== Drosophila melanogaster mre11 (Double-strand break repair protein) ==

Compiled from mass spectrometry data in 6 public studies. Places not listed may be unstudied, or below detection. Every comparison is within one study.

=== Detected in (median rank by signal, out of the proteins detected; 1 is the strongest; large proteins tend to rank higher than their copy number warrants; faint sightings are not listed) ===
S2 cells: no. 760 of 1400 (1 study)
S2R+ cells: no. 1400 of 4200 (1 study)
S2 cells (Drosophila melanogaster with Cricket paralysis virus): no. 770 of 1400 (1 study)

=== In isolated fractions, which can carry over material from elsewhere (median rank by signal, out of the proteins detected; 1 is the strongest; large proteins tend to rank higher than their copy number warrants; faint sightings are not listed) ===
embryo, nuclear matrix: no. 240 of 1300 (1 study)
embryo, nucleus: no. 520 of 3600 (1 study)

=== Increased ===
RpS3 heterozygous mutant vs wild type — wing imaginal discs of third-instar larvae of Drosophila melanogaster — 2.1× (n=3)

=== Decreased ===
additional heterozygous Xrp1 M2-73 mutation vs RpS3 heterozygous mutant alone — wing imaginal discs of third-instar larvae of Drosophila melanogaster — 1.8× (n=3)

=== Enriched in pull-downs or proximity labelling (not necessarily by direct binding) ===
Rad50 IP in wild type vs rad50 knockout — central nervous system of wandering third-instar Drosophila melanogaster larvae, anti-Rad50 immunoprecipitation — quantified only in wild type (n=3)